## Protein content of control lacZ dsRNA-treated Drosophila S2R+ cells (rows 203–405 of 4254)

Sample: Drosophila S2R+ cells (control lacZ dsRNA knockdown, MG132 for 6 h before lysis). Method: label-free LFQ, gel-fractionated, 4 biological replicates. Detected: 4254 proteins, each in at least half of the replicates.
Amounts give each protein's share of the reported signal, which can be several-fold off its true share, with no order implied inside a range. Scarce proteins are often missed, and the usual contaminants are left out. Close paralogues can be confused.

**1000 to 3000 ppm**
A kinase anchor protein 200, isoform D (Akap200) [Q86BM5]
Endoribonuclease Dcr-2 (Dcr-2) [A1ZAW0]
Glutathione S transferase E6 (GstE6) [A1ZB71]
Protein hu-li tai shao (hts) [Q02645]
NADP-retinol dehydrogenase (Rdh1) [A1Z729]
26S proteasome regulatory complex subunit p48B (Rpt1) [Q7KMQ0]
Sec24AB ortholog, isoform C (Sec24AB) [A0A0B4LEK8]

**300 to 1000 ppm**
Lysine--tRNA ligase (Aats-lys) [Q8SXM8]
Threonyl-tRNA synthetase, isoform B (Aats-thr) [Q8IP94]
Aconitate hydratase, mitochondrial (Acon) [Q9VIE8]
Adenylosuccinate synthetase (Adss) [Q9Y0Y2]
Adenylate kinase 2 (Ak2) [Q9U915]
AP-2 complex subunit alpha (AP-2alpha) [P91926]
LD24696p (Ar4) [Q7JVH6]
Actin-related protein 3 (Arp3) [P32392]
Serrate RNA effector molecule homolog (Ars2) [Q9V9K7]
Nucleoside diphosphate kinase (awd) [P08879]
Bacchus (Bacc) [Q9VQF7]
ATP-dependent RNA helicase bel (bel) [Q9VHP0]
Coatomer subunit beta (betaCOP) [P45437]
C11.1, isoform A (c11.1) [Q9W350]
Protein disulfide-isomerase A6 homolog (CaBP1) [Q9V438]
Catalase (Cat) [P17336]
Uncharacterized protein, isoform A (CG10576) [Q9VRP2]
Midasin (CG13185) [A8DYB0]
CG1416, isoform A (CG1416) [Q9V9Q4]
CG1486, isoform A (CG1486) [Q9VRG8]
CG1703, isoform A (CG1703) [Q9VYW4]
Lethal (3) 80Fj, isoform A (CG17514) [Q7PLL6]
Acyl-coenzyme A oxidase (CG17544-RA) [Q9VIX4]
Peptidyl-prolyl cis-trans isomerase (CG2852) [Q9W227]
Uncharacterized protein, isoform A (CG31075) [Q9VB96]
Artemis, isoform A (CG32164) [Q9VV82]
Dolichyl-diphosphooligosaccharide--protein glycosyltransferase subunit 1 (CG33303) [Q76NQ0]
E2 ubiquitin-conjugating enzyme (CG40045-RA) [M9PG40]
CG5174, isoform A (CG5174-RA) [A1ZB80]
Aldehyde oxidase 3, isoform A (CG6045-RA) [Q9VF51]
CG6543, isoform A (CG6543) [Q7JR58]
CG7324, isoform A (CG7324) [Q9VP46]
Dihydrolipoyl dehydrogenase (CG7430) [Q9VVL7]
CIN85 and CD2AP orthologue, isoform C (cindr) [Q9VA36]
Casein kinase II subunit alpha (CkIIalpha) [P08181]
Calnexin 99A, isoform A (Cnx99A) [Q9VAL7]
Oxygen-dependent coproporphyrinogen-III oxidase (Coprox) [Q9V3D2]
Protein 4.1 homolog (cora) [Q9V8R9]
Cytosolic Prostaglandin E synthase (cPges) [Q9VH95]
Probable citrate synthase, mitochondrial (Cs1) [Q9W401]
Cytoplasmic FMR1-interacting protein (Cyfip) [Q9VF87]
Cysteine--tRNA ligase, cytoplasmic (CysRS) [Q7KN90]
Dek, isoform A (Dek) [A1ZAK4]
Coat protein (Coatomer) delta, isoform B (deltaCOP) [Q7K7G0]
Endoplasmic reticulum transmembrane protein (Dmel\CG13887) [Q9W0M4]
LP02352p (Dmel\CG18596) [Q9VD22]
116 kDa U5 small nuclear ribonucleoprotein component (Dmel\CG4849) [Q9VAX8]
GH14779p (Dmel\CG7054) [Q9VD02]
Growth factor receptor-bound protein 2 (drk) [Q08012]
DnaJ-like-2, isoform A (Droj2) [Q9VFV9]
Elongation factor Tu (EfTuM) [A1Z9E3]
CG4199, isoform B (EG:22E5.5) [Q960D4]
EG:BACN32G11.3 protein (EG:BACN32G11.3) [Q9W592]
Eukaryotic translation initiation factor 2 subunit 3 (eIF2gamma) [Q24208]
Eukaryotic translation initiation factor 3 subunit B (eIF3b) [Q0E940]
Eukaryotic translation initiation factor 3 subunit M (eIF3m) [Q7JVI3]
Eukaryotic translation initiation factor 5B (eIF5B) [Q9VZP5]
Eip55E, isoform A (Eip55E) [Q7JXZ2]
Endonuclease G inhibitor, isoform A (EndoGI) [Q9V3V9]
Ergic53, isoform A (ergic53) [Q9V3A8]
Fatty acid bindin protein, isoform B (fabp) [Q9VGM2]
FK506-binding protein 14 ortholog, isoform A (Fkbp14) [Q9V3V2]
FK506-binding protein 59 (Fkbp59) [Q9VL78]
Actin-interacting protein 1 (flr) [Q9VU68]
UDP-glucose 4-epimerase (Gale) [Q9W0P5]
Trifunctional purine biosynthetic protein adenosine-3 (Gart) [P00967]
glutamine--fructose-6-phosphate transaminase (isomerizing) (Gfat2) [Q9VAW3]
Probable glutamine--tRNA ligase (GlnRS) [Q9Y105]
Glutamate oxaloacetate transaminase 1, isoform A (Got1) [Q7K221]
Aspartate aminotransferase (Got2) [Q9VQ61]
Nuclear pore membrane glycoprotein 210 (Gp210) [A1Z6H7]
LD40224p (Grx3) [Q9VJZ6]
Glutamine synthetase 1, mitochondrial (Gs1) [P20477]
Glutathione S transferase E11, isoform A (GstE11) [Q7JVZ8]
FI01423p (GstE3) [A1ZB68]
GH16740p (GstT4) [Q8MRM0]
Membrane-associated protein Hem (Hem) [P55162]
Heterogeneous nuclear ribonucleoprotein 27C (Hrb27C) [P48809]
Heat shock protein 68 (Hsp68) [O97125]
E3 ubiquitin-protein ligase hyd (hyd) [P51592]
Insulin-degrading enzyme (Ide) [P22817]
Isocitrate dehydrogenase (Idh) [Q7KUB0]
Calcium-independent phospholipase A2 VIA, isoform A (iPLA2-VIA) [Q9VT60]
Chromatin-remodeling complex ATPase chain Iswi (Iswi) [Q24368]
Kazachoc, isoform D (kcc) [Q8MLQ5]
Kismet, isoform F (kis) [M9NEL3]
Kinesin-like protein Klp61F (Klp61F) [P46863]
leucine--tRNA ligase (LeuRS) [Q9VQR8]
Lysine ketoglutarate reductase/saccharopine dehydrogenase, isoform A (LKR) [Q9VLX0]
Lon protease homolog, mitochondrial (Lon) [Q7KUT2]
Medium-chain specific acyl-CoA dehydrogenase, mitochondrial (Mcad) [Q9VSA3]
DNA replication licensing factor Mcm2 (Mcm2) [P49735]
Malic enzyme (Men) [Q2QBM1]
Peroxisomal multifunctional enzyme type 2 (Mfe2) [Q9VXJ0]
Protein Mo25 (Mo25) [P91891]
Brahma associated protein 155 kDa (mor) [Q9VF03]
Muscle-specific protein 300 kDa, isoform G (Msp300) [M9MRJ4]
acetyl-CoA C-acyltransferase (Mtpbeta) [Q9W1H8]
RNA helicase (Mtr4) [Q9Y134]
Unconventional myosin IC (Myo61F) [Q23979]
Nascent polypeptide-associated complex subunit alpha (Nacalpha) [Q94518]
LD21576p (Nap1) [Q9W1G7]
Protein claret segregational (ncd) [P20480]
Nopp140, isoform B (Nopp140) [Q7KTV5]
Not1, isoform C (Not1) [A8DY81]
Nucleophosmin, isoform A (Nph) [Q9VAC4]
FI23714p1 (Nrd1) [Q9VYT3]
Nuclear pore complex protein Nup154 (Nup154) [Q9V463]
Nucleosome remodeling factor-38kD, isoform B (Nurf-38) [B7YZQ7]
GDP-fucose protein O-fucosyltransferase 1 (O-fut1) [Q9V6X7]
Optic atrophy 1 ortholog, isoform C (Opa1) [A0A0B4LGF5]
Dolichyl-diphosphooligosaccharide--protein glycosyltransferase 48 kDa subunit (Ost48) [Q24319]
CG6459 protein (P32) [Q7JXC4]
Bifunctional phosphoribosylaminoimidazole carboxylase/phosphoribosylaminoimidazole succinocarboxamide synthetase (Paics) [Q9I7S8]
Phosphatidic acid phospholipase A1, isoform D (PAPLA1) [X2JDJ3]
Programmed cell death protein 4 (Pdcd4) [Q9VY91]
Importin subunit alpha (Pen) [P52295]
Phosphoribosylformylglycinamidine synthase (Pfas) [P35421]
Glucose-6-phosphate isomerase (Pgi) [P52029]
Prolyl 4-hydroxylase alpha-related protein PH4[alpha]EFB (PH4alphaEFB) [Q9VA69]
DNA polymerase epsilon catalytic subunit 1 (PolE1) [Q9VCN1]
Voltage-dependent anion-selective channel (porin) [Q94920]
Serine/threonine-protein phosphatase PP2A 65 kDa regulatory subunit (Pp2A-29B) [P36179]
Serine/threonine-protein phosphatase 4 regulatory subunit 2 (PPP4R2r) [Q9W2U4]
Proteasome subunit alpha type-6 (Prosalpha1) [Q9XZJ4]
Proteasome subunit alpha type-7-1 (Prosalpha4) [P22769]
Proteasome subunit alpha type-1 (Prosalpha6) [P12881]
Proteasome subunit beta type-4 (Prosbeta7) [Q9VNA5]
Pre-mRNA-processing factor 39 (Prp39) [Q7KRW8]
Thioredoxin domain-containing protein 5 homolog (prtp) [Q9VYV3]
thioredoxin-dependent peroxiredoxin (Prx4) [Q9V3Q4]
FI01544p (Rab1) [O18332]
Rab11 (Rab11) [O18335]
Small ribosomal subunit protein RACK1 (Rack1) [O18640]
Rabconnectin-3A (Rbcn-3A) [Q9W425]
RNA-binding protein 2, isoform D (Rbp2) [X2JC79]
Regulator of chromosome condensation (Rcc1) [P25171]
Ribonucleoside-diphosphate reductase large subunit (RnrL) [P48591]
Protein ROP (Rop) [Q07327]
Large ribosomal subunit protein uL5 (RpL11) [P46222]
Large ribosomal subunit protein uL13 (RpL13A) [Q9VNE9]
Large ribosomal subunit protein eL14 (RpL14) [P55841]
Large ribosomal subunit protein uL22 (RpL17) [Q9W3W8]
Large ribosomal subunit protein eL19 (RpL19) [P36241]
Large ribosomal subunit protein eL21 (RpL21) [Q9V9M7]
Large ribosomal subunit protein uL14 (RpL23) [P48159]
Large ribosomal subunit protein eL24 (RpL24) [Q9VJY6]
60S ribosomal protein L27 (RpL27) [Q9VBN5]
Large ribosomal subunit protein uL15 (RpL27A) [P41092]
Large ribosomal subunit protein eL28 (RpL28) [Q9VZS5]
Large ribosomal subunit protein eL30 (RpL30) [Q9VJ19]
Large ribosomal subunit protein eL36 (RpL36) [P49630]
Large ribosomal subunit protein eL8 (RpL7A) [P46223]
Large ribosomal subunit protein uL2 (RpL8) [Q9V3G1]
Large ribosomal subunit protein P1 (RpLP1) [P08570]
Probable 26S proteasome non-ATPase regulatory subunit 3 (Rpn3) [P25161]
26S proteasome non-ATPase regulatory subunit 11 (Rpn6) [Q7KLV9]
26S proteasome non-ATPase regulatory subunit 6 (Rpn7) [Q9V3G7]
26S proteasome non-ATPase regulatory subunit 7 (Rpn8) [P26270]
26S proteasome regulatory complex subunit p39A (Rpn9) [Q7KMP8]
Small ribosomal subunit protein uS15 (RpS13) [Q03334]
Ribosomal protein S14b, isoform B (RpS14b) [X2JCX8]
Small ribosomal subunit protein uS9 (RpS16) [Q9W237]
40S ribosomal protein S24 (RpS24) [Q9W229]
Small ribosomal subunit protein eS6 (RpS6) [P29327]
Small ribosomal subunit protein uS4 (RpS9) [P55935]
26S proteasome regulatory subunit 4 (Rpt2) [P48601]
26S proteasome regulatory complex subunit p48A (Rpt3) [Q9V405]
26S proteasome regulatory complex subunit p50 (Rpt5) [Q9V3V6]
26S proteasome regulatory subunit 8 (Rpt6) [O18413]
small monomeric GTPase (Sar1) [Q9VD29]
Reticulocalbin-3 (scf) [Q9W0H8]
3-hydroxyacyl-CoA dehydrogenase type-2 (scu) [O18404]
Succinate dehydrogenase [ubiquinone] flavoprotein subunit, mitochondrial (SdhA) [Q94523]
Sec23 ortholog, isoform A (Sec23) [Q9VNF8]
Splicing factor 3B subunit 3 (Sf3b3) [Q9W0M7]
LD24721p (Sgt) [Q9VJD4]
Shibire, isoform P (shi) [X2JE15]
Small ubiquitin-related modifier (smt3) [O97102]
Inactive selenide, water dikinase-like protein (Sps1) [O18373]
RNA-binding protein squid (sqd) [Q08473]
Protein unc-13 homolog 4B (stac) [Q9VBY8]
Probable transaldolase (Taldo) [Q9W1G0]
Tropomyosin-1, isoforms 9A/A/B (Tm1) [P06754]
AT01533p (Tmem214) [Q9VKM7]
Triosephosphate isomerase (Tpi) [P29613]
Tryptophan--tRNA ligase, cytoplasmic (TrpRS) [Q0KI98]
Ubiquitin carboxyl-terminal hydrolase (Uch) [P35122]
Ubiquitin carboxyl-terminal hydrolase (Uch-L5) [Q9XZ61]
Ubiquitin carboxyl-terminal hydrolase (Usp14) [Q9VKZ8]
Ubiquitin carboxyl-terminal hydrolase 7 (Usp7) [Q9VYQ8]
VAMP-associated protein of 33kDa ortholog A, isoform A (Vap-33A) [Q7KVX5]
V-type proton ATPase subunit a (Vha100-1) [Q9XZ10]
V-type proton ATPase subunit G (Vha13) [Q9XZH6]
V-type proton ATPase subunit C (Vha44) [Q9V7N5]
N-terminal kinase-like protein (yata) [Q9VAH7]